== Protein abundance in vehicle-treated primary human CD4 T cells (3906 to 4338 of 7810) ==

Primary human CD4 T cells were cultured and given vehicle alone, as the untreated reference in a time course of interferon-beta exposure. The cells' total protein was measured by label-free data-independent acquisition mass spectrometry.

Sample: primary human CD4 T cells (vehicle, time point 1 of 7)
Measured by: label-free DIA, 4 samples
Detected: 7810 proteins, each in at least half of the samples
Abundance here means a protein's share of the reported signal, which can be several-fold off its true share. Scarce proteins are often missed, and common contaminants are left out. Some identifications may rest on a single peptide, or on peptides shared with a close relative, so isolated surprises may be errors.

PUDP – Pseudouridine-5'-phosphatase [20 ppm]
ARMC8 – Armadillo repeat-containing protein 8 [20 ppm]
CCR7 – C-C chemokine receptor type 7 [20 ppm]
BTAF1 – TATA-binding protein-associated factor 172 [20 ppm]
WDR89 – WD repeat-containing protein 89 [20 ppm]
PRNP – Major prion protein [20 ppm]
TMEM97 – Sigma intracellular receptor 2 [20 ppm]
DBT – Lipoamide acyltransferase component of branched-chain alpha-keto acid dehydrogenase complex, mitochondrial [20 ppm]
EIF2AK4 – eIF-2-alpha kinase GCN2 [20 ppm]
MITD1 – MIT domain-containing protein 1 [20 ppm]
ICOS – Inducible T-cell costimulator [20 ppm]
ADCK1 – AarF domain-containing protein kinase 1 [20 ppm]
RCOR3 – REST corepressor 3 [20 ppm]
MICALL1 – MICAL-like protein 1 [20 ppm]
UGDH – UDP-glucose 6-dehydrogenase [20 ppm]
MAPK3 – Mitogen-activated protein kinase 3 [20 ppm]
TRAF5 – TNF receptor-associated factor 5 [20 ppm]
KAT6B – Histone acetyltransferase KAT6B [20 ppm]
AGAP1 – Arf-GAP with GTPase, ANK repeat and PH domain-containing protein 1 [20 ppm]
VPS8 – Vacuolar protein sorting-associated protein 8 homolog [20 ppm]
TRMT6 – tRNA (adenine(58)-N(1))-methyltransferase non-catalytic subunit TRM6 [20 ppm]
POLR1F – DNA-directed RNA polymerase I subunit RPA43 [20 ppm]
EMC7 – Endoplasmic reticulum membrane protein complex subunit 7 [20 ppm]
SCRN2 – Secernin-2 [20 ppm]
NLN – Neurolysin, mitochondrial [20 ppm]
SARM1 – NAD(+) hydrolase SARM1 [20 ppm]
NMNAT1 – Nicotinamide/nicotinic acid mononucleotide adenylyltransferase 1 [20 ppm]
BRMS1 – Breast cancer metastasis-suppressor 1 [20 ppm]
ENDOG – Endonuclease G, mitochondrial [20 ppm]
RIOX1 – Ribosomal oxygenase 1 [20 ppm]
PRKAG1 – 5'-AMP-activated protein kinase subunit gamma-1 [20 ppm]
TMEM65 – Transmembrane protein 65 [20 ppm]
RPTOR – Regulatory-associated protein of mTOR [20 ppm]
TRMT5 – tRNA (guanine(37)-N(1))-methyltransferase [20 ppm]
RSRC2 – Arginine/serine-rich coiled-coil protein 2 [20 ppm]
SP110 – Sp110 nuclear body protein [20 ppm]
TGFB1 – Transforming growth factor beta-1 proprotein [19 ppm]
UTP3 – Something about silencing protein 10 [19 ppm]
C1orf52 – UPF0690 protein C1orf52 [19 ppm]
CRAT – Carnitine O-acetyltransferase [19 ppm]
GOSR2 – Golgi SNAP receptor complex member 2 [19 ppm]
IKBIP – Inhibitor of nuclear factor kappa-B kinase-interacting protein [19 ppm]
PHF10 – PHD finger protein 10 [19 ppm]
TMEM126A – Transmembrane protein 126A [19 ppm]
MEA1 – Male-enhanced antigen 1 [19 ppm]
SGSH – N-sulphoglucosamine sulphohydrolase [19 ppm]
SMAP – Small acidic protein [19 ppm]
PRKCE – Protein kinase C epsilon type [19 ppm]
ATAD3B – ATPase family AAA domain-containing protein 3B [19 ppm]
GNG10 – Guanine nucleotide-binding protein G(I)/G(S)/G(O) subunit gamma-10 [19 ppm]
NUP42 – Nucleoporin NUP42 [19 ppm]
UCK2 – Uridine-cytidine kinase 2 [19 ppm]
BCAP29 – B-cell receptor-associated protein 29 [19 ppm]
SPC25 – Kinetochore protein Spc25 [19 ppm]
RCOR1 – REST corepressor 1 [19 ppm]
POLR2K – DNA-directed RNA polymerases I, II, and III subunit RPABC4 [19 ppm]
SMG9 – Nonsense-mediated mRNA decay factor SMG9 [19 ppm]
AGFG2 – Arf-GAP domain and FG repeat-containing protein 2 [19 ppm]
PAK1IP1 – p21-activated protein kinase-interacting protein 1 [19 ppm]
BRD8 – Bromodomain-containing protein 8 [19 ppm]
TOP3B – DNA topoisomerase 3-beta-1 [19 ppm]
PATL1 – Protein PAT1 homolog 1 [19 ppm]
MAN2A1 – Alpha-mannosidase 2 [19 ppm]
DNTTIP1 – Deoxynucleotidyltransferase terminal-interacting protein 1 [19 ppm]
TMA16 – Translation machinery-associated protein 16 [19 ppm]
DCP1A – mRNA-decapping enzyme 1A [19 ppm]
COQ8B – Atypical kinase COQ8B, mitochondrial [19 ppm]
MOV10 – Helicase MOV-10 [19 ppm]
UQCC1 – Ubiquinol-cytochrome c reductase complex assembly factor 1 [19 ppm]
DGKZ – Diacylglycerol kinase zeta [19 ppm]
YKT6 – Synaptobrevin homolog YKT6 [19 ppm]
STEEP1 – STING ER exit protein [19 ppm]
CD37 – Leukocyte antigen CD37 [19 ppm]
HIBADH – 3-hydroxyisobutyrate dehydrogenase, mitochondrial [19 ppm]
KIF4B – Chromosome-associated kinesin KIF4B [19 ppm]
TMEM35B – Transmembrane protein 35B [19 ppm]
PDE3B – cGMP-inhibited 3',5'-cyclic phosphodiesterase 3B [19 ppm]
DIS3L2 – DIS3-like exonuclease 2 [19 ppm]
NMRAL1 – NmrA-like family domain-containing protein 1 [19 ppm]
MARS2 – Methionine--tRNA ligase, mitochondrial [19 ppm]
DCUN1D5 – DCN1-like protein 5 [19 ppm]
ZFC3H1 – Zinc finger C3H1 domain-containing protein [19 ppm]
SIGIRR – Single Ig IL-1-related receptor [19 ppm]
TCIRG1 – V-type proton ATPase 116 kDa subunit a 3 [19 ppm]
SNF8 – Vacuolar-sorting protein SNF8 [19 ppm]
PUS7 – Pseudouridylate synthase 7 homolog [19 ppm]
KIFBP – KIF-binding protein [19 ppm]
PTDSS1 – Phosphatidylserine synthase 1 [19 ppm]
RAP1GAP2 – Rap1 GTPase-activating protein 2 [19 ppm]
NECAP1 – Adaptin ear-binding coat-associated protein 1 [19 ppm]
IPO11 – Importin-11 [19 ppm]
TRIM4 – E3 ubiquitin-protein ligase TRIM4 [19 ppm]
GOSR1 – Golgi SNAP receptor complex member 1 [19 ppm]
RBM7 – RNA-binding protein 7 [19 ppm]
ITPK1 – Inositol-tetrakisphosphate 1-kinase [19 ppm]
OAS1 – 2'-5'-oligoadenylate synthase 1 [19 ppm]
YBX3 – Y-box-binding protein 3 [19 ppm]
ADAM19 – Disintegrin and metalloproteinase domain-containing protein 19 [19 ppm]
ASL – Argininosuccinate lyase [19 ppm]
GATA3 – Trans-acting T-cell-specific transcription factor GATA-3 [19 ppm]
NOB1 – RNA-binding protein NOB1 [19 ppm]
PPAN – Suppressor of SWI4 1 homolog [19 ppm]
ZNF592 – Zinc finger protein 592 [19 ppm]
ACYP2 – Acylphosphatase-2 [19 ppm]
PRPF38A – Pre-mRNA-splicing factor 38A [19 ppm]
GPHN – Gephyrin [19 ppm]
RENBP – N-acylglucosamine 2-epimerase [19 ppm]
KAT7 – Histone acetyltransferase KAT7 [19 ppm]
TREX1 – Three-prime repair exonuclease 1 [19 ppm]
TAF6 – Transcription initiation factor TFIID subunit 6 [19 ppm]
MRPS2 – Small ribosomal subunit protein uS2m [19 ppm]
PRC1 – Protein regulator of cytokinesis 1 [19 ppm]
PHF6 – PHD finger protein 6 [19 ppm]
FADD – FAS-associated death domain protein [19 ppm]
DNMT3A – DNA (cytosine-5)-methyltransferase 3A [19 ppm]
UQCC3 – Ubiquinol-cytochrome-c reductase complex assembly factor 3 [19 ppm]
BAG3 – BAG family molecular chaperone regulator 3 [19 ppm]
CNOT11 – CCR4-NOT transcription complex subunit 11 [19 ppm]
SCRN3 – Secernin-3 [19 ppm]
MED27 – Mediator of RNA polymerase II transcription subunit 27 [19 ppm]
XPC – DNA repair protein complementing XP-C cells [19 ppm]
UTRN – Utrophin [19 ppm]
RRP7A – Ribosomal RNA-processing protein 7 homolog A [19 ppm]
SHFL – Shiftless antiviral inhibitor of ribosomal frameshifting protein [19 ppm]
TATDN1 – Deoxyribonuclease TATDN1 [19 ppm]
EHBP1L1 – EH domain-binding protein 1-like protein 1 [19 ppm]
SEC62 – Translocation protein SEC62 [19 ppm]
NDUFA6 – NADH dehydrogenase [ubiquinone] 1 alpha subcomplex subunit 6 [19 ppm]
MED18 – Mediator of RNA polymerase II transcription subunit 18 [19 ppm]
RABGAP1L – Rab GTPase-activating protein 1-like [19 ppm]
PYGO2 – Pygopus homolog 2 [19 ppm]
TSTD1 – Thiosulfate:glutathione sulfurtransferase [19 ppm]
STRBP – Spermatid perinuclear RNA-binding protein [19 ppm]
TRUB1 – Pseudouridylate synthase TRUB1 [19 ppm]
TOP3A – DNA topoisomerase 3-alpha [19 ppm]
TOR1AIP2 – Torsin-1A-interacting protein 2 [19 ppm]
LYSMD2 – LysM and putative peptidoglycan-binding domain-containing protein 2 [19 ppm]
GNG8 – Guanine nucleotide-binding protein G(I)/G(S)/G(O) subunit gamma-8 [19 ppm]
CSNK1G2 – Casein kinase I isoform gamma-2 [19 ppm]
UEVLD – Ubiquitin-conjugating enzyme E2 variant 3 [18 ppm]
UQCC2 – Ubiquinol-cytochrome c reductase complex assembly factor 2 [18 ppm]
PPP1R14B – Protein phosphatase 1 regulatory subunit 14B [18 ppm]
SRXN1 – Sulfiredoxin-1 [18 ppm]
POLR3F – DNA-directed RNA polymerase III subunit RPC6 [18 ppm]
TEP1 – Telomerase protein component 1 [18 ppm]
PDXP – Chronophin [18 ppm]
PTGES2 – Prostaglandin E synthase 2 [18 ppm]
EIF4E3 – Eukaryotic translation initiation factor 4E type 3 [18 ppm]
SFXN2 – Sideroflexin-2 [18 ppm]
SLC25A10 – Mitochondrial dicarboxylate carrier [18 ppm]
DGLUCY – D-glutamate cyclase, mitochondrial [18 ppm]
NMRK1 – Nicotinamide riboside kinase 1 [18 ppm]
NAA30 – N-alpha-acetyltransferase 30 [18 ppm]
JAGN1 – Protein jagunal homolog 1 [18 ppm]
RNGTT – mRNA-capping enzyme [18 ppm]
TGS1 – Trimethylguanosine synthase [18 ppm]
PIP5K1A – Phosphatidylinositol 4-phosphate 5-kinase type-1 alpha [18 ppm]
KIN – DNA/RNA-binding protein KIN17 [18 ppm]
GON7 – EKC/KEOPS complex subunit GON7 [18 ppm]
TMEM106B – Transmembrane protein 106B [18 ppm]
SPEN – Msx2-interacting protein [18 ppm]
MRPS15 – Small ribosomal subunit protein uS15m [18 ppm]
EPG5 – Ectopic P granules protein 5 homolog [18 ppm]
CETN2 – Centrin-2 [18 ppm]
TELO2 – Telomere length regulation protein TEL2 homolog [18 ppm]
QTRT2 – Queuine tRNA-ribosyltransferase accessory subunit 2 [18 ppm]
ABCB7 – Iron-sulfur clusters transporter ABCB7, mitochondrial [18 ppm]
GFM2 – Ribosome-releasing factor 2, mitochondrial [18 ppm]
DDX52 – Probable ATP-dependent RNA helicase DDX52 [18 ppm]
NUDT16L1 – Tudor-interacting repair regulator protein [18 ppm]
PITPNC1 – Cytoplasmic phosphatidylinositol transfer protein 1 [18 ppm]
MDP1 – Magnesium-dependent phosphatase 1 [18 ppm]
SELENOT – Thioredoxin reductase-like selenoprotein T [18 ppm]
ARFRP1 – ADP-ribosylation factor-related protein 1 [18 ppm]
COG4 – Conserved oligomeric Golgi complex subunit 4 [18 ppm]
GPX7 – Glutathione peroxidase 7 [18 ppm]
BAK1 – Bcl-2 homologous antagonist/killer [18 ppm]
C1GALT1 – Glycoprotein-N-acetylgalactosamine 3-beta-galactosyltransferase 1 [18 ppm]
STAM2 – Signal transducing adapter molecule 2 [18 ppm]
PDPK1 – 3-phosphoinositide-dependent protein kinase 1 [18 ppm]
TRBV7-2 – T cell receptor beta variable 7-2 [18 ppm]
TXLNG – Gamma-taxilin [18 ppm]
ZNF687 – Zinc finger protein 687 [18 ppm]
GNB1L – Guanine nucleotide-binding protein subunit beta-like protein 1 [18 ppm]
RSF1 – Remodeling and spacing factor 1 [18 ppm]
WASHC3 – WASH complex subunit 3 [18 ppm]
MFF – Mitochondrial fission factor [18 ppm]
MT1X – Metallothionein-1X [18 ppm]
SRBD1 – S1 RNA-binding domain-containing protein 1 [18 ppm]
TMEM201 – Transmembrane protein 201 [18 ppm]
TRAPPC12 – Trafficking protein particle complex subunit 12 [18 ppm]
ACAD8 – Isobutyryl-CoA dehydrogenase, mitochondrial [18 ppm]
CHID1 – Chitinase domain-containing protein 1 [18 ppm]
THOC7 – THO complex subunit 7 [18 ppm]
LRCH1 – Leucine-rich repeat and calponin homology domain-containing protein 1 [18 ppm]
KANSL1 – KAT8 regulatory NSL complex subunit 1 [18 ppm]
NOP16 – Nucleolar protein 16 [18 ppm]
INPP5K – Inositol polyphosphate 5-phosphatase K [18 ppm]
TRIP10 – Cdc42-interacting protein 4 [18 ppm]
LMO7 – LIM domain only protein 7 [18 ppm]
CHMP3 – Charged multivesicular body protein 3 [18 ppm]
ANKRD10 – Ankyrin repeat domain-containing protein 10 [18 ppm]
USP48 – Ubiquitin carboxyl-terminal hydrolase 48 [18 ppm]
CBR4 – 3-oxoacyl-[acyl-carrier-protein] reductase [18 ppm]
XXYLT1 – Xyloside xylosyltransferase 1 [18 ppm]
GPATCH8 – G patch domain-containing protein 8 [18 ppm]
XPO4 – Exportin-4 [18 ppm]
MYEF2 – Myelin expression factor 2 [18 ppm]
MRPL10 – Large ribosomal subunit protein uL10m [18 ppm]
CCNY – Cyclin-Y [18 ppm]
APIP – Methylthioribulose-1-phosphate dehydratase [18 ppm]
ZWILCH – Protein zwilch homolog [18 ppm]
SLC4A7 – Sodium bicarbonate cotransporter 3 [18 ppm]
WRNIP1 – ATPase WRNIP1 [18 ppm]
COLGALT1 – Procollagen galactosyltransferase 1 [18 ppm]
MMTAG2 – Multiple myeloma tumor-associated protein 2 [18 ppm]
LIN37 – Protein lin-37 homolog [18 ppm]
ZNF622 – Cytoplasmic 60S subunit biogenesis factor ZNF622 [18 ppm]
NBAS – NBAS subunit of NRZ tethering complex [18 ppm]
MYO5A – Unconventional myosin-Va [18 ppm]
PEA15 – Astrocytic phosphoprotein PEA-15 [18 ppm]
BRD1 – Bromodomain-containing protein 1 [18 ppm]
SMG8 – Nonsense-mediated mRNA decay factor SMG8 [18 ppm]
TNIK – TRAF2 and NCK-interacting protein kinase [18 ppm]
LTB – Lymphotoxin-beta [18 ppm]
NUF2 – Kinetochore protein Nuf2 [18 ppm]
ZNHIT2 – Zinc finger HIT domain-containing protein 2 [18 ppm]
ATG9A – Autophagy-related protein 9A [18 ppm]
AGTPBP1 – Cytosolic carboxypeptidase 1 [18 ppm]
TMEM184C – Transmembrane protein 184C [18 ppm]
WDR4 – tRNA (guanine-N(7)-)-methyltransferase non-catalytic subunit WDR4 [18 ppm]
PHKB – Phosphorylase b kinase regulatory subunit beta [18 ppm]
MRPL1 – Large ribosomal subunit protein uL1m [18 ppm]
AVL9 – Late secretory pathway protein AVL9 homolog [18 ppm]
SGPL1 – Sphingosine-1-phosphate lyase 1 [17 ppm]
GPATCH11 – G patch domain-containing protein 11 [17 ppm]
SPPL2A – Signal peptide peptidase-like 2A [17 ppm]
ATN1 – Atrophin-1 [17 ppm]
PECR – Peroxisomal trans-2-enoyl-CoA reductase [17 ppm]
RALGAPB – Ral GTPase-activating protein subunit beta [17 ppm]
UTP6 – U3 small nucleolar RNA-associated protein 6 homolog [17 ppm]
PPM1F – Protein phosphatase 1F [17 ppm]
RCN1 – Reticulocalbin-1 [17 ppm]
HMGN3 – High mobility group nucleosome-binding domain-containing protein 3 [17 ppm]
YIPF4 – Protein YIPF4 [17 ppm]
RACGAP1 – Rac GTPase-activating protein 1 [17 ppm]
LRRC8A – Volume-regulated anion channel subunit LRRC8A [17 ppm]
ACOX3 – Peroxisomal acyl-coenzyme A oxidase 3 [17 ppm]
SUDS3 – Sin3 histone deacetylase corepressor complex component SDS3 [17 ppm]
OASL – 2'-5'-oligoadenylate synthase-like protein [17 ppm]
GSPT2 – Eukaryotic peptide chain release factor GTP-binding subunit ERF3B [17 ppm]
MYADM – Myeloid-associated differentiation marker [17 ppm]
HPS6 – BLOC-2 complex member HPS6 [17 ppm]
ACSF2 – Medium-chain acyl-CoA ligase ACSF2, mitochondrial [17 ppm]
AGPAT3 – 1-acyl-sn-glycerol-3-phosphate acyltransferase gamma [17 ppm]
TOR2A – Torsin-2A [17 ppm]
GPN2 – GPN-loop GTPase 2 [17 ppm]
C19orf53 – Leydig cell tumor 10 kDa protein homolog [17 ppm]
TRANK1 – TPR and ankyrin repeat-containing protein 1 [17 ppm]
BLOC1S3 – Biogenesis of lysosome-related organelles complex 1 subunit 3 [17 ppm]
DICER1 – Endoribonuclease Dicer [17 ppm]
NKIRAS2 – NF-kappa-B inhibitor-interacting Ras-like protein 2 [17 ppm]
CEP55 – Centrosomal protein of 55 kDa [17 ppm]
KIF1B – Kinesin-like protein KIF1B [17 ppm]
CCDC137 – Coiled-coil domain-containing protein 137 [17 ppm]
TWF1 – Twinfilin-1 [17 ppm]
ALDH3A2 – Aldehyde dehydrogenase family 3 member A2 [17 ppm]
LAT – Linker for activation of T-cells family member 1 [17 ppm]
NUCKS1 – Nuclear ubiquitous casein and cyclin-dependent kinase substrate 1 [17 ppm]
FAHD1 – Oxaloacetate tautomerase FAHD1, mitochondrial [17 ppm]
TMBIM6 – Bax inhibitor 1 [17 ppm]
RBBP5 – Retinoblastoma-binding protein 5 [17 ppm]
ZC3H7A – Zinc finger CCCH domain-containing protein 7A [17 ppm]
ACOT13 – Acyl-coenzyme A thioesterase 13 [17 ppm]
TLE4 – Transducin-like enhancer protein 4 [17 ppm]
ARL2BP – ADP-ribosylation factor-like protein 2-binding protein [17 ppm]
PPFIA1 – Liprin-alpha-1 [17 ppm]
CASP9 – Caspase-9 [17 ppm]
COMTD1 – Catechol O-methyltransferase domain-containing protein 1 [17 ppm]
DLGAP4 – Disks large-associated protein 4 [17 ppm]
LIN54 – Protein lin-54 homolog [17 ppm]
MRRF – Ribosome-recycling factor, mitochondrial [17 ppm]
FAM168B – Myelin-associated neurite-outgrowth inhibitor [17 ppm]
C16orf87 – UPF0547 protein C16orf87 [17 ppm]
DCAKD – Dephospho-CoA kinase domain-containing protein [17 ppm]
NSD2 – Histone-lysine N-methyltransferase NSD2 [17 ppm]
CNNM3 – Metal transporter CNNM3 [17 ppm]
USP16 – Ubiquitin carboxyl-terminal hydrolase 16 [17 ppm]
CHUK – Inhibitor of nuclear factor kappa-B kinase subunit alpha [17 ppm]
TDRKH – Tudor and KH domain-containing protein [17 ppm]
MCTP2 – Multiple C2 and transmembrane domain-containing protein 2 [17 ppm]
MZT1 – Mitotic-spindle organizing protein 1 [17 ppm]
DHX57 – Putative ATP-dependent RNA helicase DHX57 [17 ppm]
NLRC3 – NLR family CARD domain-containing protein 3 [17 ppm]
MED20 – Mediator of RNA polymerase II transcription subunit 20 [17 ppm]
ABCB10 – ATP-binding cassette sub-family B member 10, mitochondrial [17 ppm]
MED12 – Mediator of RNA polymerase II transcription subunit 12 [17 ppm]
ORAI1 – Calcium release-activated calcium channel protein 1 [17 ppm]
MSL1 – Male-specific lethal 1 homolog [17 ppm]
TNFAIP3 – Tumor necrosis factor alpha-induced protein 3 [17 ppm]
SPG21 – Maspardin [17 ppm]
DHX37 – Probable ATP-dependent RNA helicase DHX37 [17 ppm]
BCAT1 – Branched-chain-amino-acid aminotransferase, cytosolic [17 ppm]
NCAPH2 – Condensin-2 complex subunit H2 [17 ppm]
FAM50A – Protein FAM50A [17 ppm]
KIF21B – Kinesin-like protein KIF21B [17 ppm]
MRPS21 – Small ribosomal subunit protein bS21m [17 ppm]
MED30 – Mediator of RNA polymerase II transcription subunit 30 [17 ppm]
NT5E – 5'-nucleotidase [17 ppm]
POLE – DNA polymerase epsilon catalytic subunit A [17 ppm]
HIRA – Protein HIRA [17 ppm]
TPMT – Thiopurine S-methyltransferase [17 ppm]
ZNF740 – Zinc finger protein 740 [17 ppm]
CFDP1 – Craniofacial development protein 1 [17 ppm]
ZFAND2B – AN1-type zinc finger protein 2B [17 ppm]
ICAM2 – Intercellular adhesion molecule 2 [17 ppm]
C1orf50 – Uncharacterized protein C1orf50 [17 ppm]
GINS1 – DNA replication complex GINS protein PSF1 [17 ppm]
MED14 – Mediator of RNA polymerase II transcription subunit 14 [17 ppm]
KIAA2013 – Uncharacterized protein KIAA2013 [17 ppm]
CEBPB – CCAAT/enhancer-binding protein beta [17 ppm]
IKZF4 – Zinc finger protein Eos [17 ppm]
MAD2L1BP – MAD2L1-binding protein [17 ppm]
SORBS3 – Vinexin [17 ppm]
USF2 – Upstream stimulatory factor 2 [17 ppm]
GATB – Glutamyl-tRNA(Gln) amidotransferase subunit B, mitochondrial [17 ppm]
STARD3NL – STARD3 N-terminal-like protein [17 ppm]
DBN1 – Drebrin [17 ppm]
PAK1 – Serine/threonine-protein kinase PAK 1 [17 ppm]
CFAP20 – Cilia- and flagella-associated protein 20 [17 ppm]
DDHD1 – Phospholipase DDHD1 [17 ppm]
CHURC1 – Protein Churchill [17 ppm]
LYPLAL1 – Lysophospholipase-like protein 1 [17 ppm]
ITM2B – Integral membrane protein 2B [17 ppm]
NAPRT – Nicotinate phosphoribosyltransferase [17 ppm, found in 2 of 4]
VTI1B – Vesicle transport through interaction with t-SNAREs homolog 1B [17 ppm]
CCP110 – Centriolar coiled-coil protein of 110 kDa [17 ppm]
NEU1 – Sialidase-1 [17 ppm]
RPS6KA4 – Ribosomal protein S6 kinase alpha-4 [17 ppm]
MSL2 – E3 ubiquitin-protein ligase MSL2 [17 ppm]
UVRAG – UV radiation resistance-associated gene protein [17 ppm]
DNAJB12 – DnaJ homolog subfamily B member 12 [17 ppm]
SLC7A1 – High affinity cationic amino acid transporter 1 [17 ppm]
SEL1L – Protein sel-1 homolog 1 [17 ppm]
SCYL3 – Protein-associating with the carboxyl-terminal domain of ezrin [17 ppm]
CCR2 – C-C chemokine receptor type 2 [17 ppm]
SVIP – Small VCP/p97-interacting protein [17 ppm]
RPAP1 – RNA polymerase II-associated protein 1 [17 ppm]
TRIM65 – E3 ubiquitin-protein ligase TRIM65 [17 ppm]
IFI30 – Gamma-interferon-inducible lysosomal thiol reductase [17 ppm]
INTS4 – Integrator complex subunit 4 [17 ppm]
DCAF5 – DDB1- and CUL4-associated factor 5 [17 ppm]
MIPEP – Mitochondrial intermediate peptidase [17 ppm]
NF2 – Merlin [16 ppm]
PRRC2B – Protein PRRC2B [16 ppm]
CWC25 – Pre-mRNA-splicing factor CWC25 homolog [16 ppm]
MAGED2 – Melanoma-associated antigen D2 [16 ppm]
FARS2 – Phenylalanine--tRNA ligase, mitochondrial [16 ppm]
MBP – Myelin basic protein [16 ppm]
TOR1B – Torsin-1B [16 ppm]
SENP3 – Sentrin-specific protease 3 [16 ppm]
NOL11 – Nucleolar protein 11 [16 ppm]
TADA2B – Transcriptional adapter 2-beta [16 ppm]
KDM5A – Lysine-specific demethylase 5A [16 ppm]
RFX5 – DNA-binding protein RFX5 [16 ppm]
SOAT1 – Sterol O-acyltransferase 1 [16 ppm]
HEATR5B – HEAT repeat-containing protein 5B [16 ppm]
PIGU – GPI-anchor transamidase component PIGU [16 ppm]
HOPX – Homeodomain-only protein [16 ppm]
ZNF800 – Zinc finger protein 800 [16 ppm]
MED25 – Mediator of RNA polymerase II transcription subunit 25 [16 ppm]
RETSAT – All-trans-retinol 13,14-reductase [16 ppm]
ATP6AP1 – V-type proton ATPase subunit S1 [16 ppm]
TRAPPC2L – Trafficking protein particle complex subunit 2-like protein [16 ppm]
PTPN23 – Tyrosine-protein phosphatase non-receptor type 23 [16 ppm]
HELZ – Probable helicase with zinc finger domain [16 ppm]
ARID4B – AT-rich interactive domain-containing protein 4B [16 ppm]
NUDT19 – Acyl-coenzyme A diphosphatase NUDT19 [16 ppm]
SMPD1 – Sphingomyelin phosphodiesterase [16 ppm]
EFR3A – Protein EFR3 homolog A [16 ppm]
AARS2 – Alanine--tRNA ligase, mitochondrial [16 ppm]
BLOC1S5 – Biogenesis of lysosome-related organelles complex 1 subunit 5 [16 ppm]
MRPS26 – Small ribosomal subunit protein mS26 [16 ppm]
KIF4A – Chromosome-associated kinesin KIF4A [16 ppm]
CDC42SE2 – CDC42 small effector protein 2 [16 ppm]
SLC44A2 – Choline transporter-like protein 2 [16 ppm]
INTS15 – Integrator complex subunit 15 [16 ppm]
KDM3A – Lysine-specific demethylase 3A [16 ppm]
RAB24 – Ras-related protein Rab-24 [16 ppm]
MARF1 – Meiosis regulator and mRNA stability factor 1 [16 ppm]
PHF20L1 – PHD finger protein 20-like protein 1 [16 ppm]
PPP2R2D – Serine/threonine-protein phosphatase 2A 55 kDa regulatory subunit B delta isoform [16 ppm]
RMND1 – Required for meiotic nuclear division protein 1 homolog [16 ppm]
ARFIP1 – Arfaptin-1 [16 ppm]
PDCD2 – Programmed cell death protein 2 [16 ppm]
TOR4A – Torsin-4A [16 ppm]
CWC22 – Pre-mRNA-splicing factor CWC22 homolog [16 ppm]
GSKIP – GSK3B-interacting protein [16 ppm]
POLE4 – DNA polymerase epsilon subunit 4 [16 ppm]
POLR2M – DNA-directed RNA polymerase II subunit GRINL1A [16 ppm]
CASP2 – Caspase-2 [16 ppm]
LARP4 – La-related protein 4 [16 ppm]
MRPS10 – Small ribosomal subunit protein uS10m [16 ppm]
PLCD1 – 1-phosphatidylinositol 4,5-bisphosphate phosphodiesterase delta-1 [16 ppm]
YJU2 – Splicing factor YJU2 [16 ppm]
GATC – Glutamyl-tRNA(Gln) amidotransferase subunit C, mitochondrial [16 ppm]
ANK2 – Ankyrin-2 [16 ppm]
TMEM50B – Transmembrane protein 50B [16 ppm]
COQ5 – 2-methoxy-6-polyprenyl-1,4-benzoquinol methylase, mitochondrial [16 ppm]
SLC25A40 – Mitochondrial glutathione transporter SLC25A40 [16 ppm]
GCC1 – GRIP and coiled-coil domain-containing protein 1 [16 ppm]
FAM32A – Protein FAM32A [16 ppm]
PIGK – GPI-anchor transamidase [16 ppm]
PRXL2B – Prostamide/prostaglandin F synthase [16 ppm]
CRTC3 – CREB-regulated transcription coactivator 3 [16 ppm]
CRYL1 – Lambda-crystallin homolog [16 ppm]
GNPAT – Dihydroxyacetone phosphate acyltransferase [16 ppm]
INTS10 – Integrator complex subunit 10 [16 ppm]
PARP16 – Protein mono-ADP-ribosyltransferase PARP16 [16 ppm]
NTAN1 – Protein N-terminal asparagine amidohydrolase [16 ppm]
ALG8 – Dolichyl pyrophosphate Glc1Man9GlcNAc2 alpha-1,3-glucosyltransferase [16 ppm]
AP3M2 – AP-3 complex subunit mu-2 [16 ppm]
TRIAP1 – TP53-regulated inhibitor of apoptosis 1 [16 ppm]
RPF1 – Ribosome production factor 1 [16 ppm]
NR3C1 – Glucocorticoid receptor [16 ppm]
RNF13 – E3 ubiquitin-protein ligase RNF13 [16 ppm]
TARBP1 – tRNA (guanosine(18)-2'-O)-methyltransferase TARBP1 [16 ppm]
TUT4 – Terminal uridylyltransferase 4 [16 ppm]
POLB – DNA polymerase beta [16 ppm]
MTIF2 – Translation initiation factor IF-2, mitochondrial [16 ppm]
CCDC71L – Coiled-coil domain-containing protein 71L [16 ppm]
CLPTM1L – Lipid scramblase CLPTM1L [16 ppm]
ACOX1 – Peroxisomal acyl-coenzyme A oxidase 1 [16 ppm]